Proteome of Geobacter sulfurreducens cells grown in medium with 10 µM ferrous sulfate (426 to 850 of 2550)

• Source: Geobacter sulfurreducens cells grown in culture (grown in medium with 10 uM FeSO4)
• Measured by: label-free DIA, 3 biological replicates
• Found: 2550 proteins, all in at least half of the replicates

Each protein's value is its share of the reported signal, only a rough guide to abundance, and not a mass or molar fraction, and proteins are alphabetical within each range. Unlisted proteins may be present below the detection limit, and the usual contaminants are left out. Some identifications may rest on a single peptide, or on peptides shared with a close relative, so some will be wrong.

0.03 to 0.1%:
gene	protein name
alaS	Alanine--tRNA ligase
ald	Alanine dehydrogenase
apgM	Probable 2,3-bisphosphoglycerate-independent phosphoglycerate mutase
aplA	Sodium/solute symporter family protein
argH	Argininosuccinate lyase
argJ	Arginine biosynthesis bifunctional protein ArgJ
aroB	3-dehydroquinate synthase
aroG-1	3-deoxy-D-arabino-heptulosonate 7-phosphate synthase
carB	Carbamoyl-phosphate synthase large chain
cheY40H-2	Response receiver CheY associated with MCPs of class 40H
clpB	Chaperone protein ClpB
coaBC	Coenzyme A biosynthesis bifunctional protein CoaBC
coaD	Phosphopantetheine adenylyltransferase
cooS	Carbon monoxide dehydrogenase
csb1	CRISPR-associated protein Csb1
cysP	Sulfate ABC transporter, periplasmic sulfate-binding protein
cysS	Cysteine--tRNA ligase
dapB	4-hydroxy-tetrahydrodipicolinate reductase
dapF	Diaminopimelate epimerase
dapL	LL-diaminopimelate aminotransferase
dksA	RNA polymerase-binding transcription factor DksA
dnaJ	Chaperone protein DnaJ
fabI	Enoyl-[acyl-carrier-protein] reductase
fmt	Methionyl-tRNA formyltransferase
folD1	Bifunctional protein FolD 1
ftn	Ferritin
ftsH-2	ATP-dependent zinc metalloprotease FtsH
galE	UDP-glucose 4-epimerase
galU	UTP--glucose-1-phosphate uridylyltransferase
gcvP2	Glycine dehydrogenase (aminomethyl-transferring)
glmM	Phosphoglucosamine mutase
glmU	Bifunctional protein GlmU
glnS	Glutamine--tRNA ligase
gmk	Guanylate kinase
gnfM	Nitrogen fixation master sigma-54-dependent transcriptional response regulator
greA	Transcription elongation factor GreA
gspE	Type II secretion system protein E
GSU0081	Uncharacterized protein
GSU0119	Glyoxalase/bleomycin resistance protein/dioxygenase superfamily protein
GSU0191	Cold shock DNA/RNA-binding protein
GSU0197	Oxidoreductase, short-chain dehydrogenase/reductase family
GSU0229	Acyl-CoA synthetase, AMP-forming
GSU0361	Peptidylprolyl cis-trans isomerase, PpiC-type
GSU0388	Phosphate transport regulator
GSU0478	Ferritin-like domain protein
GSU0496	Efflux pump, RND family, membrane fusion protein
GSU0536	Adenosine nucleotide alpha-hydrolase superfamily protein
GSU0672	Cytidylate kinase-like domain protein
GSU0736	mRNA interferase
GSU0818	Aldehyde dehydrogenase family 11 protein
GSU0829	Efflux pump, RND family, membrane fusion protein
GSU0843	Rubredoxin reductase
GSU0865	Cell division protein DivIVA, putative
GSU1000	Uncharacterized protein
GSU1002	Amidohydrolase, YcaC-related protein
GSU1048	UPF0225 protein GSU1048
GSU1057	TPR domain protein
GSU1074	Probable transcriptional regulatory protein GSU1074
GSU1087	Phasin superfamily protein
GSU1091	Transport protein, Tim44-like domain, putative
GSU1149	Cyclic diguanylate phosphodiesterase
GSU1202	Mannose-1-phosphate guanylyltransferase
GSU1209	DUF4197 domain-containing protein
GSU1212	DUF2950 domain-containing protein
GSU1590	Phosphoesterase, putative
GSU1722	Creatinine amidohydrolase superfamily protein
GSU1771	DNA/RNA-binding protein, putative
GSU1828	Chorismate mutase
GSU1829	DAHP_snth_FXD domain-containing protein
GSU1870	Sensor diguanylate cyclase, GAF domain-containing
GSU1932	SPOR domain protein
GSU1969	Uncharacterized protein
GSU2021	Prolidase family protein
GSU2048	DUF2914 domain-containing protein
GSU2055	TRAP proton/solute symporter, periplasmic substrate-binding protein
GSU2090	Peptidylprolyl cis-trans isomerase, putative
GSU2134	Nitrogen regulatory protein P-II, putative
GSU2200	DUF1344 domain-containing protein
GSU2235	Endoribonuclease L-PSP
GSU2276	DUF1015 domain-containing protein
GSU2437	3-dmu-9_3-mt domain-containing protein
GSU2636	Alpha-amylase family protein
GSU2730	Uncharacterized protein
GSU2732	Cytochrome c
GSU2743	Cytochrome c, 1 heme-binding site
GSU2750	Response regulatory domain-containing protein
GSU2793	Uncharacterized protein
GSU2872	Electron transfer flavoprotein, beta subunit
GSU2968	Uncharacterized protein
GSU3130	Lipoprotein, putative
GSU3151	Lipoprotein
GSU3204	Nucleotide-binding protein GSU3204
GSU3260	Aspartate/glutamate/phosphoserine/alanine/cystea te aminotransferase, putative
GSU3261	Response regulator, putative
GSU3277	LysM domain protein
GSU3293	Ferritin-like domain protein
GSU3330	NADH-dependent flavin oxidoreductase, Oye family
GSU3351	Nmd3 N-terminal domain-containing protein
GSU3419	Histidine kinase
GSU3454	Radical SAM domain iron-sulfur cluster-binding oxidoreductase
GSU3462	Lipoprotein, putative
GSU3511	CpxP superfamily protein
GSU3540	TPR domain protein
hisS	Histidine--tRNA ligase
hppA	K(+)-insensitive pyrophosphate-energized proton pump
hyaL	Periplasmically oriented, membrane-bound
hypC	Hydrogenase assembly chaperone HypC/HupF
hypD	Hydrogenase maturation factor
ideR	Iron/manganese-dependent transcriptional regulator
ileS	Isoleucine--tRNA ligase
imcH	Cytochrome c-type protein ImcH
IPI:CON_00690298.1	
kdsB	3-deoxy-manno-octulosonate cytidylyltransferase
livF	Branched-chain amino acid ABC transporter, ATP-binding protein
lon-1	Lon protease
lpxD	UDP-3-O-acylglucosamine N-acyltransferase
metC-1	Cystathionine gamma-synthase/beta-lyase
metH	5-methyltetrahydrofolate--homocysteine methyltransferase
mglA	Cell polarity determinant GTPase MglA
mglB	Cell polarity determinant GTPase-activating protein MglB
mtd	Mannitol dehydrogenase
mtnA	Methylthioribose-1-phosphate isomerase
murF	UDP-N-acetylmuramoyl-tripeptide--D-alanyl-D-alanine ligase
nadA	Quinolinate synthase
nadB	L-aspartate oxidase
nadC	Quinolinate phosphoribosyltransferase [decarboxylating]
nuoL-1	NADH dehydrogenase I, L subunit
omcQ	Lipoprotein cytochrome c
ompB	Laccase family multicopper oxidase
pdhB	Pyruvate dehydrogenase E1 component subunit beta
pfk-1	ATP-dependent 6-phosphofructokinase
pheS	Phenylalanine--tRNA ligase alpha subunit
pilM	Type IV pilus biogenesis ATPase PilM
prfB	Peptide chain release factor 2
proA	Gamma-glutamyl phosphate reductase
proC	Pyrroline-5-carboxylate reductase
purE-2	N5-carboxyaminoimidazole ribonucleotide mutase
purM	Phosphoribosylformylglycinamidine cyclo-ligase
purQ	Phosphoribosylformylglycinamidine synthase, PurQ domain protein
purSL	Phosphoribosylformylglycinamidine synthase subunit PurL
pyrH	Uridylate kinase
rhlB	ATP-dependent RNA helicase RhlB
rimO	Ribosomal protein uS12 methylthiotransferase RimO
rmlA	Glucose-1-phosphate thymidylyltransferase
rne	Ribonuclease E
rpiB	Ribose-5-phosphate isomerase B
rpmA	Large ribosomal subunit protein bL27
rpmB	Large ribosomal subunit protein bL28
rpmE	Large ribosomal subunit protein bL31
rpoZ	DNA-directed RNA polymerase subunit omega
rsbV	Anti-sigma factor antagonist
serS	Serine--tRNA ligase
sucB	Dihydrolipoyllysine-residue succinyltransferase component of 2-oxoglutarate dehydrogenase complex
thrC	Threonine synthase
tkt	Transketolase
trpC	Indole-3-glycerol phosphate synthase
trpE	Anthranilate synthase component 1
tyrS	Tyrosine--tRNA ligase
yicC	Stationary phase survival protein, YicC family, YicC_N and DUF1732 domain-containing

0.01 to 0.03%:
gene name	description
aceF	Dihydrolipoamide acetyltransferase component of pyruvate dehydrogenase complex
acnA	Aconitate hydratase
aguA	Agmatine deiminase, putative
apr	5'-adenylylsulfate reductase
argC	N-acetyl-gamma-glutamyl-phosphate reductase
argS	Arginine--tRNA ligase
aroA	3-phosphoshikimate 1-carboxyvinyltransferase
aroC	Chorismate synthase
bkdB	Branched-chain 2-oxoacid dehydrogenase complex, E1 protein, beta subunit, putative
cafA	Ribonuclease G
capL	UDP-N-acetyl-D-galactosamine 6-dehydrogenase, putative
carA	Carbamoyl-phosphate synthase small chain
cbiC	Cobalt-precorrin-8X methylmutase
cheY40H-4	Response receiver CheY associated with MCPs of class 40H
cheY44H	Response receiver CheY associated with MCPs of class 44H
cmk	Cytidylate kinase
cpoB	Cell division coordinator CpoB
ctpA-1	Periplasmic carboxy-terminal processing protease lipoprotein
cysA	Sulfate ABC transporter, ATP-binding protein
cysM	Cysteine synthase
degQ	Periplasmic serine endoprotease DegP-like
der	GTPase Der
dnaX	DNA polymerase III subunit gamma/tau
dxr	1-deoxy-D-xylulose 5-phosphate reductoisomerase
efp1	Elongation factor P 1
ehrL	Ech-hydrogenase-related complex, large subunit
ehrS	Ech-hydrogenase-related complex, small subunit
engB	Probable GTP-binding protein EngB
era	GTPase Era
etfA	Electron transfer flavoprotein, alpha subunit
fabZ	3-hydroxyacyl-[acyl-carrier-protein] dehydratase FabZ
fdhD	Multifunctional fusion protein
fnr-1	Transcriptional regulator, Crp/Fnr family
frx-2	Ferredoxin
ftsZ	Cell division protein FtsZ
fusA1	Elongation factor G 1
gatB	Aspartyl/glutamyl-tRNA(Asn/Gln) amidotransferase subunit B
gatC	Aspartyl/glutamyl-tRNA(Asn/Gln) amidotransferase subunit C
gcvH-1	Glycine cleavage system H protein
gcvPA	Probable glycine dehydrogenase (decarboxylating) subunit 1
gcvT	Glycine cleavage system T protein
ghr	Glyoxalate/3-oxopropanoate/4-oxobutanoate reductase
glgA2	Glycogen synthase 2
gmd	GDP-mannose 4,6-dehydratase
gpmI	2,3-bisphosphoglycerate-independent phosphoglycerate mutase
gpsA	Glycerol-3-phosphate dehydrogenase [NAD(P)+]
grpE	Protein GrpE
gspC	Type II secretion system protein GspC, putative serine protease
gspD	Type II secretion system lipoprotein GspD, putative
GSU0015	Peptidylprolyl cis-trans isomerase, PpiC-type, SurA family
GSU0028	Biopolymer transport membrane proton channel, TolQ-related protein
GSU0075	SDR_a2 family oxidoreductase, putative
GSU0079	Helix-turn-helix transcriptional regulator with cupin domain
GSU0083	Purine nucleoside phosphorylase
GSU0107	ParB-like nuclease domain protein, putative transcriptional regulator
GSU0149	Histidine kinase
GSU0207	Cold shock DNA/RNA-binding protein
GSU0224	Cupin superfamily barrel domain protein
GSU0274	Cytochrome c, and cytochrome b
GSU0355	Uncharacterized protein
GSU0371	Alpha-glucan phosphorylase
GSU0382	Osmotically inducible protein OsmC
GSU0385	NAD-dependent nucleoside diphosphate-sugar epimerase/dehydratase
GSU0392	Efflux pump, RND family, membrane fusion lipoprotein
GSU0481	Uncharacterized protein
GSU0514	Helix-turn-helix transcriptional regulator, IclR family
GSU0542	Diguanylate cyclase
GSU0549	SAM-dependent methyltransferase, putative
GSU0569	Nicotinamidase-related cysteine hydrolase
GSU0603	Uncharacterized protein
GSU0617	NHL repeat domain lipoprotein
GSU0651	Nitrilase/amidohydrolase superfamily protein, class 8
GSU0710	CpxP superfamily protein
GSU0737	Antitoxin
GSU0771	NADPH:quinone oxidoreductase family protein
GSU0776	Sigma-54-dependent transcriptional response regulator
GSU0802	Oxidoreductase, short-chain dehydrogenase/reductase family
GSU0810	Peptidoglycan-binding outer membrane protein, OMP_b-brl, OmpA and OmpA domain-containing
GSU0811	Sigma-54-dependent transcriptional response regulator
GSU0814	Efflux pump, RND family, outer membrane protein
GSU0824	SseB domain-containing protein
GSU0825	Pirin family protein
GSU0881	Histidine kinase
GSU0910	Aldehyde:ferredoxin oxidoreductase, tungsten-containing
GSU0922	ABC transporter, ATP-binding protein
GSU0934	Uncharacterized protein
GSU0974	Carboxypeptidase regulatory-like domain-containing protein
GSU0987	Baseplate_J domain-containing protein
GSU0988	Baseplate_J domain-containing protein
GSU1017	Hypoxanthine/guanine phosphoribosyltransferase, putative
GSU1073	Lipoprotein, putative
GSU1090	Response receiver
GSU1108	Aldehyde dehydrogenase
GSU1113	Adenosine kinase
GSU1119	Histidine kinase
GSU1138	2',3'-cyclic nucleotide 2'-phosphodiesterase
GSU1159	Intracellular protease, PfpI family, putative
GSU1181	Uncharacterized protein
GSU1185	Adenosine kinase
GSU1282	Outer membrane channel, putative
GSU1313	Carboxymuconolactone decarboxylase family protein
GSU1324	RNA-binding protein
GSU1376	DUF169 domain-containing protein
GSU1377	Enoyl-CoA hydratase/isomerase
GSU1398	SCO family protein
GSU1415	Response regulator, putative
GSU1424	DUF4124 domain-containing protein
GSU1437	Peptidase lipoprotein, M48 family
GSU1477	LemA family lipoprotein
GSU1579	Protein kinase, ArgK family, putative
GSU1594	Zinc-dependent peptidase, M16 family
GSU1654	Response receiver-modulated cyclic diguanylate phosphodiesterase
GSU1681	BioD and DRTGG domain protein
GSU1745	Peptidoglycan-binding protein, OmpA family
GSU1762	TPR domain lipoprotein
GSU1801	CBS domain pair-containing protein
GSU1821	N-acetylmuramoyl-L-alanine amidase
GSU1824	Uncharacterized protein
GSU1842	Periplasmic polysaccharide biosynthesis/export protein
GSU1854	NDP-N-acetyl-D-galactosamine 6-dehydrogenase, putative
GSU1872	DUF4410 domain-containing protein
GSU1883	Phosphotransferase system, mannose-type, protein IIA
GSU1925	Cytidylate kinase-like domain phospholipid-binding protein, putative
GSU1940	Sigma-54-dependent transcriptional response regulator
GSU1968	Nucleotidyltransferase, CBS domain pair and CBS domain pair-containing
GSU1974	Aminotransferase, AHBA_syn family
GSU1985	Periplasmic polysaccharide biosynthesis/export protein
GSU1987	TPR domain lipoprotein
GSU1995	DUF4124 domain-containing protein
GSU2002	FAD-dependent pyridine nucleotide-disulfide oxidoreductase family protein
GSU2004	UbiD family decarboxylase
GSU2024	TPR domain protein
GSU2033	Helix-turn-helix transcriptional regulator, XRE family
GSU2046	Response regulator
GSU2060	Zinc protease PmbA, putative
GSU2131	Lipoprotein
GSU2192	HAD superfamily hydrolase
GSU2272	ATS1 domain repeat lipoprotein
GSU2287	Response regulator, putative
GSU2296	Metal-dependent phosphohydrolase, HDOD domain-containing
GSU2332	Cytidylate kinase-like domain protein
GSU2440	DrsE domain-containing protein
GSU2441	SAM-dependent methyltransferase
GSU2475	Sensor sigma-54-dependent transcriptional regulator, GAF and GAF domain-containing
GSU2506	Sigma-54-dependent sensor transcriptional response regulator, PAS domain-containing
GSU2545	dTTP/UTP pyrophosphatase
GSU2561	DNA-binding protein
GSU2564	Uncharacterized protein
GSU2565	Histidine kinase
GSU2647	NAD-dependent nucleoside diphosphate-sugar epimerase/dehydratase
GSU2713	HYDIN/VesB/CFA65-like Ig-like domain-containing protein
GSU2758	Excinuclease ABC family protein
GSU2780	Uncharacterized protein
GSU2801	Cytochrome c
GSU2827	Rubrerythrin domain-containing protein
GSU2888	Anaerobic magnesium-protoporphyrin IX monomethyl ester oxidative cyclase-related enzyme
GSU2967	Ferritin-like domain protein
GSU2971	YtxH domain-containing protein
GSU3001	Putative ABC transporter ATP-binding protein GSU3001
GSU3109	Helix-turn-helix transcriptional regulator, IclR family
GSU3138	Histidine kinase
GSU3157	Hydrolase or acyltransferase, alpha/beta fold family
GSU3206	Zinc finger transcriptional regulator, TraR/DksA family
GSU3252	Histidine kinase
GSU3276	LysM domain protein
GSU3280	Thioredoxin-related protein disulfide reductase, putative
GSU3298	Transcriptional regulator with cupin-like beta-barrel domain, putative
GSU3314	Lipoprotein, putative
GSU3321	Phosphoglucomutase/phosphomannomutase family protein
GSU3342	VWFA superfamily protein
GSU3347	Peptidase, U32 family
GSU3392	Branched-chain amino acid ABC transporter, ATP-binding protein
GSU3403	Outer membrane channel, OmpJ-related protein
GSU3474	Uncharacterized protein
GSU3567	DUF4140 domain-containing protein
GSU3583	DUF948 domain-containing protein
GSU3586	YVTN family beta-propeller domain protein
gyrA	DNA gyrase subunit A
gyrB	DNA gyrase subunit B
hdrD	Heterodisulfide oxidoreductase, iron-sulfur cluster-binding subunit D
hdrF	Heterodisulfide oxidoreductase, NAD(P)H oxidoreductase subunit F
hemA	Glutamyl-tRNA reductase
hemH	Ferrochelatase
hisA	1-(5-phosphoribosyl)-5-[(5-phosphoribosylamino)methylideneamino] imidazole-4-carboxamide isomerase
hisC	Histidinol-phosphate aminotransferase
hisD	Histidinol dehydrogenase
hisF	Imidazole glycerol phosphate synthase subunit HisF
hisG2	ATP phosphoribosyltransferase 2
hisH	Imidazole glycerol phosphate synthase subunit HisH
hisI	Phosphoribosyl-AMP cyclohydrolase
hisZ	ATP phosphoribosyltransferase regulatory subunit
hldE	Bifunctional protein HldE
hpnH	Diploptene adenosyltransferase and reductase
hslO	33 kDa chaperonin
hypE	Hydrogenase expression/formation protein HypE
ihfB-1	Integration host factor, beta subunit
iorA-2	Indolepyruvate oxidoreductase subunit IorA
ispD	2-C-methyl-D-erythritol 4-phosphate cytidylyltransferase
ispH	4-hydroxy-3-methylbut-2-enyl diphosphate reductase
kdsD	Arabinose-5-phosphate isomerase
lepA	Elongation factor 4
livG	Branched-chain amino acid ABC transporter, ATP-binding protein
lpxA-1	Acyl-[acyl-carrier-protein]--UDP-N-acetylglucosamine O-acyltransferase
lpxA-2	Acyl-(Acyl carrier protein)--UDP-N-acetylglucosamine/UDP-2-N-acetylglucose-2, 3-diamine 3-O/N-acyltransferase
metC-2	Cystathionine gamma-synthase/beta-lyase
metXA	Homoserine O-acetyltransferase
mosC	Molybdopterin sulfurtransferase MOSC domain protein
mqnA	Chorismate dehydratase
mraZ	Transcriptional regulator MraZ
mrcA	DD-transpeptidase
murA	UDP-N-acetylglucosamine 1-carboxyvinyltransferase
murD	UDP-N-acetylmuramoylalanine--D-glutamate ligase
nspC	Carboxynorspermidine/carboxyspermidine decarboxylase
nudC	NAD(+) diphosphatase
nuoM-1	NADH dehydrogenase I, M subunit
nusB	Transcription antitermination protein NusB
omcB	C-type polyheme cytochrome OmcB
panC	Pantothenate synthetase
pdxJ	Pyridoxine 5'-phosphate synthase
pepN	Aminopeptidase N
pgi	Glucose-6-phosphate isomerase
phnA	Phosphonoacetate hydrolase
pilO	Type IV pilus biogenesis protein PilO
pilP	Type IV pilus assembly lipoprotein PilP
ppiA	Peptidyl-prolyl cis-trans isomerase
ppsA	Phosphoenolpyruvate synthase
prfA	Peptide chain release factor 1
pulE	Type II secretion system ATPase PulE
purN	Phosphoribosylglycinamide formyltransferase
pyk	Pyruvate kinase
pyrE	Orotate phosphoribosyltransferase
queC	7-cyano-7-deazaguanine synthase
queD	6-carboxy-5,6,7,8-tetrahydropterin synthase
rbfA	Ribosome-binding factor A
ribH	6,7-dimethyl-8-ribityllumazine synthase
rph	Ribonuclease PH
rpmF	Large ribosomal subunit protein bL32
rpoN	RNA polymerase sigma-54 factor
rsfS	Ribosomal silencing factor RsfS
sbcC-2	DNA repair exonuclease SbcCD, C subunit, putative
scdA	Iron-sulfur cluster repair protein ScdA
secY	Protein translocase subunit SecY
selB	SelB translation factor
speA	Biosynthetic arginine decarboxylase
thyX	Flavin-dependent thymidylate synthase
tpi	Triosephosphate isomerase
trpD	Anthranilate phosphoribosyltransferase
tssD	Type VI secretion system needle tube protein TssD
tssH	Type VI secretion system ATPase TssH, putative chaperone
tupA	Tungstate ABC transporter, periplasmic tungstate-binding protein
tupC	Tungstate ABC transporter, ATP-binding protein
typA	50S ribosomal subunit assembly factor BipA
ugd	UDP-glucose 6-dehydrogenase
upp	Uracil phosphoribosyltransferase
valS	Valine--tRNA ligase
vorA	2-oxoacid:ferredoxin oxidoreductase, alpha subunit
vorC	2-oxoacid:ferredoxin oxidoreductase, gamma subunit
yaeT	Outer membrane protein assembly factor BamA
ycbL	Zinc-dependent hydrolase YcbL
ycgM	Fumarylacetoacetate hydrolase family protein
ychF	Ribosome-binding ATPase YchF
yhaM	3'-to-5' exonuclease YhaM
yhbY	RNA-binding protein YhbY
yidC	Membrane protein insertase YidC
yqeY	Uncharacterized protein YqeY
zapB	Cell division protein ZapB